# 2-n-Hexyl-5-n-propylresorcinol

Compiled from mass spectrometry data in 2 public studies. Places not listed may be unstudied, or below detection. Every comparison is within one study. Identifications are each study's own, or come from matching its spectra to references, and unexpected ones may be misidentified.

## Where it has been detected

- cultured cells (Pseudomonas chlororaphis)  1 study
- cultured cells (Pseudomonas chlororaphis with Bacillus subtilis)  1 study
- cultured cells (Pseudomonas sp. with Bacillus subtilis)  1 study